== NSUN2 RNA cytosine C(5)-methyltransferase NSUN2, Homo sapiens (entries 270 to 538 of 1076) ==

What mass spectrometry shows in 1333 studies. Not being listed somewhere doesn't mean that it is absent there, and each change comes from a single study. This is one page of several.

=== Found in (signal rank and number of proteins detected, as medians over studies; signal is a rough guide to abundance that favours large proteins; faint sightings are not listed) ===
KG-1a cells | #810 of 6000 (1 study)
A2780 cells | #820 of 6100 (4 studies, 580 to 1100)
A375R cells | #790 of 5600 (1 study)
THP-1 cells | #700 of 4400 (20 studies, middle half 620 to 850)
N/TERT keratinocytes | #730 of 4700 (1 study)
LN-229 cells | #570 of 2900 (1 study)
H1299 cells | #910 of 7300 (3 studies, 900 to 1000)
MM6 cells | #820 of 5900 (1 study)
HPB-ALL cells | #610 of 3200 (1 study)
HepAD38 cells | #720 of 4400 (1 study)
organotypic epidermis | #900 of 6700 (1 study)
PC-3 cells | #830 of 5800 (10 studies, middle half 550 to 950)
SK-MEL-28 cells | #920 of 7000 (2 studies, 640 to 1200)
UPMD2 cells | #620 of 3200 (1 study)
Mono-Mac-6 cells | #850 of 6000 (1 study)
naive T cells | #810 of 5400 (1 study)
HFFF-TERT fibroblasts (Homo sapiens with human cytomegalovirus) | #840 of 5800 (1 study)
SK-N-SH cells (Homo sapiens with Japanese encephalitis virus) | #630 of 3200 (1 study)
ChiPS4 cells | #690 of 3900 (1 study)
BJ-5ta cells | #890 of 6400 (1 study)
HSB-2 cells | #640 of 3300 (1 study)
VL-17A cells | #880 of 6100 (1 study)
JHOC-5 cells | #930 of 6900 (2 studies, 830 to 1000)
DKFZ-BT66 cells | #850 of 5700 (1 study)
HGEK-16 gingival keratinocytes (Homo sapiens with Aggregatibacter actinomycetemcomitans) | #650 of 3300 (1 study)
HSC-6 cells | #640 of 3200 (1 study)
SK-N-SH cells (Homo sapiens with West Nile virus) | #640 of 3200 (1 study)
NIH:OVCAR-3 cells | #800 of 4900 (1 study)
CD4+ T cells | #820 of 5200 (4 studies, 740 to 1500)
testis | #870 of 5700 (1 study)
pancreatic stellate cells | #740 of 4200 (1 study)
MM.1S cells | #860 of 5600 (8 studies, middle half 650 to 910)
HPDE cells | #580 of 2500 (1 study)
KARPAS-45 cells | #660 of 3400 (1 study)
SUIT-2 cells | #550 of 2300 (2 studies, 480 to 610)
memory T cells | #850 of 5500 (1 study)
NCM460 cells | #420 of 1300 (1 study)
peripheral blood mononuclear cells | #890 of 5900 (5 studies, 370 to 2100)
umbilical vein endothelial cells | #870 of 5600 (4 studies, 760 to 1500)
tumor | #920 of 6200 (1 study)
lentoid bodies | #1100 of 8700 (1 study)
HGEK-16 gingival keratinocytes (Homo sapiens with Aggregatibacter aphrophilus with Aggregatibacter actinomycetemcomitans) | #680 of 3300 (1 study)
mature monocyte-derived dendritic cells | #720 of 3800 (1 study)
OMM2.5 cells | #680 of 3400 (1 study)
peripheral blood AML blasts | #880 of 5500 (1 study)
Merkel cell carcinoma xenograft tumor (Homo sapiens with Mus musculus) | #1200 of 11000 (1 study)
CHLA-266 cells | #620 of 2700 (1 study)
Hs 766T cells | #580 of 2400 (2 studies, 410 to 750)
CaOV3 cells | #840 of 5000 (1 study)
LX-2 cells | #1000 of 7300 (2 studies, 820 to 1200)
neuroblastoma cells | #620 of 2700 (2 studies, 500 to 740)
RPMI-8226 cells | #830 of 4900 (3 studies, 670 to 1500)
NLF cells | #720 of 3600 (1 study)
synovial membrane | #1000 of 7000 (1 study)
UT-7 cells | #920 of 5900 (1 study)
mesenchymal stem cells | #950 of 6300 (3 studies, 750 to 1900)
C1R cells | #570 of 2200 (1 study)
LOUCY cells | #730 of 3600 (1 study)
LS174T cells | #840 of 4700 (2 studies, 560 to 1100)
SaOS-2 cells | #890 of 5400 (2 studies, 880 to 900)
glioma stem cells | #1000 of 7000 (3 studies, 240 to 1300)
Burkitt lymphoma tumor | #860 of 4900 (1 study)
KM12 cells | #920 of 5500 (2 studies, 680 to 1200)
COR-L24 cells | #1100 of 8500 (1 study)
embryonic stem cells | #1000 of 7100 (6 studies, 410 to 1600)
EA.hy926 cells | #1100 of 7900 (2 studies)
CCRF-CEM cells | #750 of 3600 (1 study)
RCC4 cells | #990 of 6300 (1 study)
HGEK-16 gingival keratinocytes | #690 of 3100 (1 study)
Capan-2 cells | #610 of 2400 (3 studies, 520 to 970)
NCI-H2030 cells | #930 of 5600 (2 studies, 930 to 940)
AML blasts | #950 of 5800 (2 studies, 800 to 1100)
melanoma | #1100 of 7300 (3 studies, 440 to 1600)
AML cells | #960 of 5800 (4 studies, 180 to 2000)
SK-N-SH cells | #720 of 3300 (1 study)
chronic lymphocytic leukemia cells | #780 of 3800 (3 studies, 720 to 1100)
T24 cells | #840 of 4400 (4 studies, 190 to 1200)
podocytes | #650 of 2700 (2 studies, 610 to 700)
SK-MEL-239 cells | #870 of 4700 (1 study)
imBMEP-A cells | #760 of 3500 (1 study)
HFFF2 cells (Homo sapiens with Human betaherpesvirus 5) | #1100 of 6800 (1 study)
differentiated neural progenitor cells | #990 of 5900 (1 study)
PL45 cells | #640 of 2500 (1 study)
hTERT RPE-1 cells | #1100 of 7100 (3 studies, 480 to 1700)
U-87 MG cells | #930 of 5200 (4 studies, 810 to 1500)
iPSC-derived myoblasts | #980 of 5700 (1 study)
Caki-1 cells | #610 of 2200 (3 studies, 250 to 660)
Huh7 cells | #1100 of 7200 (11 studies, middle half 860 to 1500)
colorectal cancer organoids | #1000 of 6200 (3 studies, 460 to 1600)
medulloblastoma | #1100 of 7700 (2 studies, 1000 to 1300)
bone marrow mesenchymal stem cells | #970 of 5500 (2 studies, 480 to 1500)
brain microvascular endothelial cells | #910 of 4900 (5 studies, 820 to 1200)
LPS141 cells | #1100 of 6600 (1 study)
cholangiocytes | #1100 of 7500 (1 study)
EOL-1 cells | #1000 of 5900 (1 study)
HEL cells | #980 of 5500 (1 study)
NCI-H660 cells | #1300 of 9500 (1 study)
CHP-212 cells | #580 of 1900 (1 study)
iPSC-derived cardiac cells | #1100 of 6800 (1 study)
NCI-H838 cells | #750 of 3100 (1 study)
KM12C cells | #1100 of 6800 (1 study)
mammary xenograft tumor (Homo sapiens with Mus musculus) | #1200 of 8100 (1 study)
Huh7 cells (Homo sapiens with SARS coronavirus) | #1100 of 6500 (1 study)
A1847 cells | #880 of 4400 (1 study)
PEER cells | #780 of 3400 (1 study)
trophoblast stem cells | #970 of 5200 (2 studies, 520 to 1400)
T-ALL cells | #930 of 4800 (2 studies, 700 to 1200)
SK-N-BE(2)-C cells | #920 of 4700 (1 study)
placenta barrier model | #1100 of 7000 (1 study)
articular chondrocytes | #1100 of 7200 (1 study)
22Rv1 cells | #960 of 5100 (9 studies, middle half 780 to 1300)
HUVEC | #1100 of 6300 (6 studies, 730 to 1700)
SUP-T1 cells | #700 of 2700 (2 studies, 540 to 870)
A673 cells | #1000 of 5900 (2 studies, 690 to 1400)
Ishikawa cells | #1000 of 5400 (2 studies, 680 to 1300)
AGS cells | #1000 of 5300 (3 studies, 790 to 1000)
OVCAR-3 cells | #1200 of 7300 (3 studies, 1100 to 1800)
glioblastoma cells | #1100 of 6400 (5 studies, 370 to 2700)
metastatic tumor | #630 of 2100 (1 study)
HGEK-16 gingival keratinocytes (Homo sapiens with Aggregatibacter aphrophilus) | #800 of 3300 (1 study)
MOLT-16 cells | #810 of 3400 (1 study)
mobilized peripheral blood CD34+ cells | #1300 of 8300 (1 study)
SEM cells | #1300 of 8100 (1 study)
iPSC-derived retinal pigment epithelium | #1200 of 7600 (1 study)
peripheral blood leukemia cells | #1000 of 5600 (3 studies, 810 to 1100)
HaCaT cells | #880 of 3900 (7 studies, 370 to 1100)
BE(2)-C cells | #1000 of 5400 (2 studies, 860 to 1200)
thymus | #780 of 3100 (1 study)
bronchial epithelial cells (Homo sapiens with Severe acute respiratory syndrome-related coronavirus) | #1000 of 5400 (1 study)
LNCaP AI cells | #1200 of 6700 (1 study)
liver sinusoidal endothelial cells | #1200 of 6800 (1 study)
conventional CD4+ T cells | #770 of 3000 (1 study)
induced regulatory T cells | #840 of 3500 (1 study)
OMM2.3 cells | #810 of 3300 (1 study)
prostate cancer cells | #950 of 4500 (4 studies, 580 to 1300)
B cells | #760 of 2900 (3 studies, 250 to 940)
activated CD4+ T cells | #830 of 3400 (1 study)
medulloblastoma tumor | #1300 of 8300 (1 study)
retinal pigment epithelium | #1200 of 7100 (1 study)
iPSC-derived neurons | #1200 of 6800 (6 studies, 620 to 2100)
THP-1 macrophages | #990 of 4800 (9 studies, middle half 540 to 1400)
monocyte-derived mature dendritic cells | #900 of 3900 (1 study)
CD3+ T cells | #810 of 3100 (1 study)
iPSC-derived astrocytes (Homo sapiens with JC polyomavirus) | #1300 of 7600 (1 study)
kidney tubules | #1000 of 5000 (1 study)
AC16 cells (Homo sapiens with Severe acute respiratory syndrome coronavirus 2) | #970 of 4400 (1 study)
dermal lymphatic endothelial cells | #1000 of 4600 (1 study)
BT12 cells | #710 of 2400 (1 study)
bronchial epithelial cells (Homo sapiens with Severe acute respiratory syndrome coronavirus 2) | #1100 of 5400 (1 study)
Caki-2 cells | #840 of 3300 (1 study)
prostate tumor xenograft | #570 of 1500 (1 study)
MO3.13 cells | #640 of 1800 (4 studies, 20 to 860)
451Lu cells | #940 of 4000 (1 study)
ACHN cells | #870 of 3400 (1 study)
low-grade serous ovarian cancer cells | #870 of 3400 (1 study)
ALL-SIL cells | #860 of 3300 (1 study)
regulatory T cells | #830 of 3100 (1 study)
MV4-11 cells | #1200 of 6300 (6 studies, 860 to 2200)
iPSC-derived microglia | #1200 of 6700 (2 studies, 820 to 1600)
HepG2 cells | #1100 of 5800 (21 studies, middle half 830 to 1400)
ECRF24 cells | #870 of 3300 (1 study)
midbrain organoids | #1200 of 6300 (1 study)
adipose-derived stem cells | #840 of 3100 (1 study)
colon cancer cells | #1200 of 6100 (1 study)
leukemic stem/progenitor cells | #1400 of 7800 (1 study)
pancreatic neuroendocrine neoplasm | #1300 of 7000 (1 study)
hematopoietic stem cells | #900 of 3500 (1 study)
C-33 A cells | #570 of 1400 (1 study)
MOLM-13 cells | #1100 of 4800 (4 studies, 680 to 1400)
SK-HEP-1 cells | #930 of 3600 (1 study)
ovarian tumor | #1300 of 7300 (3 studies, 1200 to 1700)
HFF-1 cells (Homo sapiens with Human betaherpesvirus 5) | #1100 of 5100 (1 study)
colorectal adenoma | #1100 of 5200 (2 studies)
RPTEC/TERT1 cells | #910 of 3300 (2 studies, 850 to 980)
breast cell lines | #770 of 2300 (1 study)
skin-derived mast cells | #1000 of 4100 (1 study)
OCI cells | #860 of 2900 (1 study)
enteroids | #1300 of 6300 (1 study)
KM12SM cells | #1300 of 6700 (1 study)
brain endothelial cells | #1500 of 8500 (1 study)
oral squamous cell carcinoma tissue | #660 of 1700 (1 study)
astrocytes (Homo sapiens with Human immunodeficiency virus 1 with Severe acute respiratory syndrome coronavirus 2) | #1200 of 5600 (1 study)
glioblastoma stem cells | #950 of 3400 (1 study)
RT-112 cells | #820 of 2600 (2 studies, 610 to 1000)
lung tumor | #1100 of 4700 (5 studies, 640 to 1900)
HCC38 cells | #510 of 960 (1 study)
SK-N-BE(2) cells | #1300 of 6600 (2 studies, 860 to 1800)
hCMEC/D3 cells | #1200 of 5500 (2 studies, 1000 to 1400)
patient-derived tumoroids | #1300 of 6600 (1 study)
lung microvascular endothelial cells | #1100 of 4600 (1 study)
endothelial cells | #1100 of 4300 (1 study)
SW1710 cells | #830 of 2500 (1 study)
monocyte-derived mature dendritic cells (Homo sapiens with Human alphaherpesvirus 1) | #1000 of 3900 (1 study)
PANC-1 and stellate cell co-culture | #780 of 2200 (1 study)
pericytes | #1300 of 6500 (1 study)
U251 cells | #1200 of 5400 (3 studies)
bronchial epithelial cells | #1000 of 3700 (3 studies, 980 to 1000)
monocyte-derived mature dendritic cells (Homo sapiens with Human alphaherpesvirus 2) | #1000 of 3900 (1 study)
lung | #1200 of 5300 (6 studies, 480 to 2900)
mature monocyte-derived dendritic cells (Homo sapiens with human herpesvirus 1) | #1000 of 3800 (1 study)
metastatic pancreatic ductal adenocarcinoma tumor | #1400 of 7000 (1 study)
HBEC3-KT cells | #1100 of 4600 (1 study)
SF188 cells | #890 of 2800 (1 study)
colorectal tumor | #1100 of 4000 (5 studies, 860 to 2500)
astrocytes (Homo sapiens with Severe acute respiratory syndrome coronavirus 2) | #1300 of 5600 (1 study)
liver metastasis | #1400 of 7000 (1 study)
mature monocyte-derived dendritic cells (Homo sapiens with human herpesvirus 2) | #1100 of 3800 (1 study)
HFFF2 cells | #1400 of 6700 (1 study)
gastric tumor tissue | #660 of 1500 (1 study)
P12-ICHIKAWA cells | #990 of 3300 (1 study)
limbal epithelial stem cells | #1100 of 4100 (1 study)
naive B cells | #990 of 3300 (2 studies, 760 to 1200)
H226 cells | #970 of 3100 (1 study)
KURAMOCHI cells | #1200 of 5100 (1 study)
SK-OV-3 cells | #1100 of 4400 (4 studies, 980 to 1500)
RD cells | #1500 of 7700 (2 studies, 1300 to 1800)
peripheral blood leukocytes | #1100 of 4100 (1 study)
H1688 cells | #820 of 2200 (1 study)
WPMY-1 cells | #970 of 3100 (1 study)
iPSC-derived midbrain progenitor cells | #1400 of 6700 (1 study)
neural progenitor cells | #1400 of 6500 (4 studies, 1200 to 1600)
OVSAHO cells | #1300 of 5000 (1 study)
JeKo-1 cells | #1300 of 5500 (1 study)
NT2 cells | #1400 of 6100 (2 studies, 1300 to 1500)
anterior lens capsule | #1300 of 5500 (1 study)
breast tumor | #1100 of 4100 (7 studies, 780 to 1800)
neurons | #1400 of 5800 (1 study)
bone marrow plasma cells | #1300 of 4900 (2 studies, 1100 to 1400)
H1975 cells | #990 of 3000 (1 study)
HBLAK cells | #890 of 2400 (1 study)
CD34+ bone marrow cells | #1200 of 4100 (1 study)
HK-2 cells | #1200 of 4600 (2 studies, 760 to 1700)
pericytes (Homo sapiens with Severe acute respiratory syndrome coronavirus 2) | #1500 of 6500 (1 study)
MDA-MB-415 cells | #1200 of 4000 (1 study)
embryo | #630 of 1200 (1 study)
CD8+ T cells | #880 of 2400 (4 studies, 820 to 1000)
MCF10A cells | #1200 of 4500 (10 studies, middle half 690 to 1500)
SNU-387 cells | #1400 of 6300 (2 studies, 1400 to 1500)
NBL-S cells | #1100 of 3900 (1 study)
pericytes (Homo sapiens with Human immunodeficiency virus 1 with Severe acute respiratory syndrome coronavirus 2) | #1500 of 6500 (1 study)
IGROV1 cells | #1300 of 5200 (1 study)
HFE cells | #760 of 1700 (1 study)
double-positive cells | #1400 of 5800 (1 study)
T cells | #1100 of 3700 (7 studies, 570 to 1600)
induced neurons | #1400 of 5900 (5 studies, 1200 to 1500)
neural stem cells | #1700 of 8400 (2 studies)
hepatic stellate cells | #1500 of 6400 (1 study)
spleen | #1100 of 3200 (1 study)
RMG-1 cells | #950 of 2500 (1 study)
skin tumor | #1500 of 6500 (1 study)
NUGC cells | #890 of 2200 (1 study)
TT cells | #1700 of 8100 (1 study)
DAOY cells | #1500 of 5900 (2 studies, 1300 to 1600)
pancreatic ductal adenocarcinoma cells | #720 of 1400 (1 study)
lung endothelial cells | #1800 of 8500 (1 study)
IMR-32 cells | #1100 of 3200 (1 study)
oral squamous cell carcinoma | #1300 of 4600 (1 study)
C3A cells | #1100 of 3400 (1 study)
lung adenocarcinoma cells | #1600 of 7100 (2 studies, 950 to 2300)
kidney endothelial cells | #1800 of 8500 (1 study)
Huh7 xenograft tumor (Homo sapiens with Mus musculus) | #1300 of 4400 (1 study)
esophagus | #1500 of 5800 (3 studies, 1500 to 1900)
epidermis of skin equivalent | #1200 of 3700 (1 study)
umbilical cord blood | #910 of 2200 (1 study)
CFPAC-1 cells | #910 of 2200 (2 studies, 680 to 1100)
CD4+ CAR-T cells | #1400 of 5100 (1 study)
colon organoids | #1100 of 3300 (3 studies, 890 to 1500)
iPSC-derived cardiomyocytes | #1500 of 6000 (7 studies, 730 to 2600)
meibomian gland carcinoma cells | #1200 of 3800 (1 study)